## Central carbon metabolites in an extensively drug-resistant Mycobacterium tuberculosis strain grown on filters

An extensively drug-resistant Mycobacterium tuberculosis strain was grown on agar-supported filters to mid-log phase and extracted for polar metabolites. These were measured by reversed-phase LC-MS in negative ion mode. Extensively drug-resistant strains are multidrug-resistant and also resist key second-line drugs.

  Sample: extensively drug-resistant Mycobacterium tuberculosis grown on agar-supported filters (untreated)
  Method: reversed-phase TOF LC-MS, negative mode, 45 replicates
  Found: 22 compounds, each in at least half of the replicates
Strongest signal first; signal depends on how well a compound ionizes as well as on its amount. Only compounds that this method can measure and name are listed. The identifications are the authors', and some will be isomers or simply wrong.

  Citric acid
  Glucose
  cis-Aconitic acid
  Hexose phosphate
  2-Acetolactic acid
  Fumaric acid
  Succinic acid
  Pyruvic acid
  Malic acid
  Tartronic semialdehyde
  Lactaldehyde
  Methylmaleic acid
  Lactic acid
  Dimethylmalic acid
  Methylcitric acid
  Sedoheptulose 7-phosphate
  Isopropylmalic acid
  Succinic semialdehyde
  2-Oxobutyric acid
  N-Acetylglucosamine 1-phosphate
  N-Acetylglucosamine 6-phosphate
  3-Methyl-2-oxobutyric acid

Citrate gives the largest signal, and glucose, cis-aconitate and hexose phosphates come next. Intermediates of branched-chain amino acid synthesis, such as 2-acetolactate and isopropylmalate, are also detected. Compounds differ in how well they ionize, and isomers of the same mass are not distinguished.